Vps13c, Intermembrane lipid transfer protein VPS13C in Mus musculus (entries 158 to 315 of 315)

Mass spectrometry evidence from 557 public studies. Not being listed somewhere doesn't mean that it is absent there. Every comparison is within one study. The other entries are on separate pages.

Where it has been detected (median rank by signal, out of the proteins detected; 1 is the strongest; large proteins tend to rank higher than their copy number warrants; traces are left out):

• thoracic aorta [rank 2800 of 7900 (1 study)]
• pancreatic ductal adenocarcinoma xenograft (Homo sapiens with Mus musculus) [rank 1700 of 2800 (1 study)]
• glomerulus [rank 2000 of 4100 (4 studies, 920 to 2900)]
• bone marrow-derived macrophages (Mus musculus with Mycobacterium avium) [rank 1500 of 2100 (1 study)]
• sciatic nerve [rank 2700 of 7000 (3 studies, 2600 to 3900)]
• colon [rank 2300 of 4800 (7 studies, 890 to 3300)]
• iKras PDAC cells [rank 2400 of 5100 (1 study)]
• round spermatids [rank 2400 of 5200 (1 study)]
• CD4+ T cells [rank 2800 of 7100 (6 studies, 970 to 4400)]
• dorsal root ganglion [rank 2900 of 7900 (3 studies, 2300 to 3500)]
• small intestine [rank 2600 of 6000 (2 studies, 1800 to 3400)]
• gastrocnemius muscle [rank 2100 of 4100 (3 studies, 900 to 2200)]
• anterior presomitic mesoderm [rank 2900 of 7500 (1 study)]
• muscle stem cells [rank 2600 of 5900 (2 studies, 1900 to 3300)]
• synovial fluid cells [rank 1900 of 3100 (1 study)]
• aorta [rank 2300 of 4400 (3 studies, 1300 to 2600)]
• somites [rank 3000 of 7500 (1 study)]
• full-grown oocytes [rank 2200 of 4200 (1 study)]
• NIH-3T3 cells [rank 2700 of 6200 (4 studies, 1800 to 3800)]
• nucleus accumbens [rank 2600 of 5400 (1 study)]
• hippocampal graft (Homo sapiens with Mus musculus) [rank 3100 of 7600 (1 study)]
• skin fibroblasts [rank 2600 of 5400 (1 study)]
• activated CD4+ T cells [rank 2400 of 4600 (2 studies, 2200 to 2600)]
• oocytes [rank 2200 of 3600 (2 studies, 2000 to 2300)]
• neural retina [rank 2900 of 6200 (2 studies, 2200 to 3500)]
• cytotoxic T cells [rank 3000 of 6800 (3 studies, 2700 to 4300)]
• jejunum [rank 3300 of 7600 (2 studies, 3200 to 3400)]
• cortical neurons [rank 2600 of 4900 (3 studies, 1900 to 3300)]
• KP-1 cells [rank 2300 of 3600 (1 study)]
• embryonic stem cells [rank 2800 of 5500 (14 studies, middle half 2000 to 3100)]
• neuroblastoma tumor [rank 3500 of 8200 (2 studies, 2800 to 4100)]
• Hepa 1-6 cells [rank 3400 of 7800 (1 study)]
• hematopoietic progenitor cells [rank 3100 of 6600 (1 study)]
• hippocampal neurons [rank 3500 of 8000 (1 study)]
• Hoxb8-derived neutrophils [rank 2400 of 3900 (1 study)]
• natural killer cells [rank 2700 of 4600 (1 study)]
• Neuro-2a cells [rank 3300 of 7200 (2 studies, 2400 to 4200)]
• astrocytes [rank 3200 of 6800 (2 studies, 2800 to 3600)]
• microglia [rank 2800 of 5200 (9 studies, middle half 1800 to 3000)]
• liver-recruited macrophages [rank 2700 of 4600 (1 study)]
• spinal cord neural stem cells [rank 2900 of 5400 (1 study)]
• tenocytes [rank 3200 of 6200 (1 study)]
• MutuDC cells [rank 3200 of 6400 (1 study)]
• embryo [rank 3100 of 5700 (1 study)]
• dentate gyrus [rank 2800 of 4700 (1 study)]
• hippocampal CA pyramidal cell layer [rank 2500 of 3800 (1 study)]
• cortical neurons (Mus musculus with West Nile virus) [rank 2900 of 4800 (1 study)]
• Hoxb8 progenitor cells [rank 2900 of 4800 (1 study)]
• cortex [rank 3100 of 5400 (2 studies, 1700 to 4400)]
• AML12 cells [rank 2700 of 4100 (3 studies, 2300 to 3500)]
• retina [rank 3200 of 5400 (6 studies, 1200 to 4400)]
• mIMCD-3 cells [rank 3000 of 4700 (1 study)]
• nucleus pulposus [rank 2800 of 4300 (1 study)]
• paw skin [rank 3600 of 6900 (2 studies, 3500 to 3800)]
• cecum [rank 2800 of 4200 (1 study)]
• head [rank 3400 of 5800 (1 study)]
• hepatoma cells [rank 4100 of 8600 (1 study)]
• primary hepatocytes [rank 3100 of 4900 (2 studies, 2900 to 3400)]
• calvarial osteoblasts [rank 3100 of 4800 (1 study)]
• CD8+ T cells [rank 3700 of 6800 (8 studies, middle half 2700 to 4100)]
• Th2 cells [rank 3900 of 7200 (2 studies, 3400 to 4400)]
• gastruloids [rank 3300 of 5000 (1 study)]
• neocortex [rank 3300 of 5100 (1 study)]
• kidney tubules [rank 3800 of 6100 (2 studies, 3700 to 3900)]
• lung adenocarcinoma cells [rank 3700 of 5500 (1 study)]
• CGR8 cells [rank 4100 of 6000 (1 study)]
• pluripotent stem cells [rank 4400 of 7000 (1 study)]
• mast cells [rank 4300 of 6600 (1 study)]
• cardiac outflow tract [rank 4300 of 6200 (1 study)]
• intestine [rank 5000 of 8000 (1 study)]

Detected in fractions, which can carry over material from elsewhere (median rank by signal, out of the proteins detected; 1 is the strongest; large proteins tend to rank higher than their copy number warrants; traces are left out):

• MH-S cells, extracellular vesicles [rank 75 of 4300 (1 study)]
• primary myoblasts, cytoplasm [rank 120 of 3800 (1 study)]
• cerebral cortex, synaptoneurosomes [rank 180 of 8600 (1 study)]
• RAW264.7 cells, phagosomes [rank 120 of 2800 (1 study)]
• lung, extracellular vesicles [rank 270 of 3600 (1 study)]
• J774 macrophages, light membranes [rank 280 of 3100 (1 study)]
• gastrocnemius muscle, soluble fraction [rank 380 of 4300 (1 study)]
• heart, membranes [rank 410 of 4900 (1 study)]
• bone marrow-derived macrophages, phagosomes [rank 270 of 2100 (1 study)]
• brown adipose tissue, mitochondria [rank 330 of 2900 (2 studies, 220 to 440)]
• gonadal white adipocytes, culture medium [rank 690 of 6900 (1 study)]
• brain endothelial cells, extracellular vesicles [rank 650 of 4900 (1 study)]
• heart, mitochondria [rank 570 of 3000 (1 study)]
• cerebral cortex, synaptosomes [rank 740 of 4800 (1 study)]
• heart left ventricle, soluble fraction [rank 710 of 3800 (1 study)]
• brain, membranes [rank 740 of 3900 (3 studies, 220 to 1100)]
• brain, synaptoneurosomes [rank 800 of 4300 (1 study)]
• heart, decellularized extracellular matrix [rank 640 of 2600 (1 study)]
• striatum synaptosomes, synaptosomes [rank 640 of 2500 (1 study)]
• hippocampus, synaptosomes [rank 980 of 4900 (2 studies, 670 to 1300)]
• bone marrow-derived dendritic cells, phagosomes [rank 660 of 2300 (1 study)]
• liver, cytoplasm [rank 1200 of 6600 (1 study)]
• dermal microvascular endothelial cells, extracellular vesicles [rank 880 of 3300 (1 study)]
• brain, synaptic vesicles [rank 930 of 3100 (1 study)]
• striatum, synaptosomes [rank 1900 of 7800 (1 study)]
• hippocampus, cytosol [rank 2100 of 7800 (1 study)]
• bone marrow, membranes [rank 2300 of 8500 (1 study)]
• bone marrow, cytoplasm [rank 2200 of 7300 (1 study)]

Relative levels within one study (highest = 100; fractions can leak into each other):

• glomerular endothelial cells 100, mesangial cells 57, podocytes 49
• liver 100, brain 97, kidney 50
• BV-2 cells 100, cultured microglia 65, microglia 10
• gonadal adipose tissue 100, subcutaneous white adipose tissue 78, lung 59, stomach 58, down to small intestine 20
• dorsal spinal cord 100, sciatic nerve 48, dorsal root ganglion 33, paw skin 32
• fractions of 4T1 cells: 2800 g pellet 100, large extracellular vesicles 82, blebbisomes 66, small extracellular vesicles 55, down to motile vesicles 33

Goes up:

• mTOR inhibitor (5 days) vs normal E4.5 — single pre-implantation mouse embryos — quantified only in 5 d mTORi (n=4)
• 4 weeks vs 1 week of age — brain of C57BL/6J mice — 2.3-fold (n=9)
• PD184352 (2 uM) vs no inhibitor, both GP33-stimulated for 24 h — CD8 T cells sorted from lymph nodes of P14 TCR-transgenic mice after in vitro peptide stimulation — 1.5-fold (n=3)
• Ant1 knockout vs wild type — hearts of C57BL/6J mice — 2.2-fold (n=3)
• ethanol vs untreated, in wild-type cells — mouse kidney medullary (KM) cells — 3.4-fold (n=3)
• ethanol vs untreated, in Bbs4 knockout cells — mouse kidney medullary (KM) cells — 2.5-fold (n=3)
• Slc33a1 knockout with empty vector vs Slc33a1 cDNA add-back — Slc33a1 knockout KPK mouse lung cancer cells — 1.4-fold (n=3)
• 450 mOsm/l medium vs 350 mOsm/l control, both at 37 °C — quiescent primary lung fibroblasts from mice, grown to confluence in culture — 1.3-fold (n=2)
• Ndufs4 knockout vs non-targeting control — allograft tumors of mouse melanoma cells grown in C57BL/6 mice — 1.3-fold (n=4)
• APP NL-G-F knock-in vs wild type, 12 months old — CD11b-positive microglia isolated from cerebrum of mice — 2.7-fold (n=3)
• 4F mini-oocytes (day 21) vs in vivo fully grown oocytes — oocyte-like cells (mini-oocytes) induced in culture from mouse embryonic stem cells vs fully grown oocytes collected from ovaries of mice — 2.1-fold (n=3)
• 8F mini-oocytes (day 21) vs in vivo fully grown oocytes — oocyte-like cells (mini-oocytes) induced in culture from mouse embryonic stem cells vs fully grown oocytes collected from ovaries of mice — 2.2-fold (n=3)
• 24 h 2D culture of primary hepatocytes vs whole liver — primary hepatocytes isolated from liver of adult male C57BL/6NTac mice and 2D-cultured vs liver of adult male C57BL/6NTac mice — 2.1-fold (n=8)
• Maea conditional knockout (Vav1-Cre) vs wild type — sorted blood reticulocytes of mice — 1.3-fold (n=2)

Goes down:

• LPS + IL-4 stimulation vs naive — primary B cells from mouse lymph nodes, activated in culture — 1.7-fold (n=3)
• activated vs naive — primary B cells from mouse lymph nodes — 1.9-fold (n=3)
• LPS and IL-4 (24 h) vs naive — CD19+ B cells sorted from lymph nodes of adult C57BL/6 mice — 1.9-fold (n=3)
• anti-CD40 + IL-4 (40 h) vs naive — B cells purified from lymph nodes of adult C57BL/6 mice — 1.7-fold (n=3)
• anti-IgM + anti-CD40 (40 h) vs naive — B cells purified from lymph nodes of adult C57BL/6 mice — 2.1-fold (n=3)
• anti-IgM + anti-CD40 + IL-4 (40 h) vs naive — B cells purified from lymph nodes of adult C57BL/6 mice — 1.9-fold (n=3)
• anti-IgM + IL-4 (40 h) vs naive — B cells purified from lymph nodes of adult C57BL/6 mice — 1.6-fold (n=3)
• CD3/CD28 stimulation for 48 h vs not stimulated, Foxk1 knockout — CD8+ T cells from wild-type mice — 1.6-fold (n=4)
• CYLD-deficient vs wild-type, day 4 of reprogramming — mouse embryonic fibroblasts and early iPSC colonies during reprogramming with Yamanaka factors — 1.7-fold (n=3)
• medium from Atg7 knockout adipocytes vs medium from wild type adipocytes, both on high-fat diet — medium conditioned for 24 h by gonadal white adipose tissue adipocytes from high-fat-diet-fed mice — 2.1-fold (n=4)
• Rbm20 P635L knock-in vs wild type — NP-40 soluble fraction of left ventricles of 14-17 week old mice — 1.3-fold (n=6)
• LPS (6 h) vs untreated, in MARCKS knockout cells — immortalized mouse macrophages with CRISPR MARCKS knockout — 1.6-fold (n=3)
• LPS (24 h) vs untreated, in MARCKS knockout cells — immortalized mouse macrophages with CRISPR MARCKS knockout — 1.6-fold (n=3)
• CDAHFD vs regular chow — liver of mice — 2.1-fold (n=6)

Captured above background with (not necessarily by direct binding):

• TurboID-expressing cells vs untransduced cells, both with biotin and PBS — streptavidin pull-downs of biotinylated proteins from BV-2 mouse microglia expressing TurboID alone vs streptavidin pull-downs of biotinylated proteins from untransduced BV-2 mouse microglia — quantified only in TurboID PBS (n=3)
• Nb381-DBF (GRID2-targeted) vs MBF-COOH photosensitizer — biotin-labeled proteins enriched from mouse cerebellum after in vivo photo-proximity labeling with labeling reagent 2 — 2.8-fold (n=2)

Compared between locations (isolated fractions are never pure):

• MoVes vs large EVs — extracellular vesicles from mouse 4T1 breast cancer cells — 2.8-fold lower (n=3)
• isolated brain endothelial cells vs full brain tissue — Mus musculus — 2.1-fold lower (n=4)
• distal vs proximal colon epithelium — Mus musculus — 1.9-fold higher (n=4)
• dorsal spinal cord vs dorsal root ganglia — Mus musculus — 3-fold higher (n=6)
• kidney vs brain — Mus musculus — 2-fold lower (n=2)
• kidney vs liver, ZT4 — Mus musculus nuclear extract — 2-fold lower (n=3)
• kidney vs liver, ZT7 — Mus musculus nuclear extract — 2.2-fold lower (n=3)
• left atrium vs left ventricle — heart tissue of mice — 1.5-fold higher (n=3)
• mesangial cells vs endothelial cells — Mus musculus — 1.7-fold lower (n=5)
• podocytes vs endothelial cells — Mus musculus — 2-fold lower (n=5)
• thymus vs spleen — Mus musculus — 2.1-fold higher (n=3)

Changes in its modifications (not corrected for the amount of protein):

• S2093 phosphorylation (Q8BX70): pilocarpine-induced status epilepticus vs mock treatment, both 4 h after, diazepam given to both — hippocampus of adult male C57BL/6N mice — 1.4-fold higher (n=4)
• S3748 phosphorylation (Q8BX70): dexamethasone vs untreated, both unstimulated — mouse 3T3-L1 adipocytes differentiated in culture — 2.7-fold lower (n=4)
• S736 phosphorylation (Q8BX70): dexamethasone vs untreated, both insulin-stimulated — mouse 3T3-L1 adipocytes differentiated in culture — 4.4-fold higher (n=4)
• S736 phosphorylation (Q8BX70): antimycin A vs untreated, both insulin-stimulated — mouse 3T3-L1 adipocytes differentiated in culture — 16-fold higher (n=4)
• S736 phosphorylation (Q8BX70): dexamethasone vs untreated, both unstimulated — mouse 3T3-L1 adipocytes differentiated in culture — 2.9-fold higher (n=4)
• S736 phosphorylation (Q8BX70): antimycin A vs untreated, both unstimulated — mouse 3T3-L1 adipocytes differentiated in culture — 11-fold higher (n=4)
• S736 phosphorylation (Q8BX70): HBSS starvation (1 h) vs fed DMEM, in ULK1-re-expressing cells — ULK1/ULK2 double knockout mouse embryonic fibroblasts — 1.8-fold higher (n=5)
• S736 phosphorylation (Q8BX70): human ULK1 re-expression vs vector control, both starved in HBSS — ULK1/ULK2 double knockout mouse embryonic fibroblasts — 2.7-fold higher (n=5)
• S736 phosphorylation (Q8BX70): enalapril and metoprolol vs saline, in sham-operated mice — left ventricle tissue of adult mice — 4-fold lower (n=6)
• S871 and/or S873 phosphorylation (Q8BX70): MEK inhibitor vs DMSO — mouse Ba/F3 pro-B cells expressing JAK2 V617F — 1.8-fold lower (n=4)
• T1397 phosphorylation (Q8BX70): TNF vs untreated, both insulin-stimulated — mouse 3T3-L1 adipocytes differentiated in culture — 2-fold lower (n=4)
• T1397 phosphorylation (Q8BX70): dexamethasone vs untreated, both unstimulated — mouse 3T3-L1 adipocytes differentiated in culture — 1.5-fold lower (n=4)
• Y3379 and/or Y3380 phosphorylation (Q8BX70): cisplatin (5 µM, 4 h) vs untreated — mouse embryonic stem cells grown in SILAC medium — 8.5-fold lower (n=6)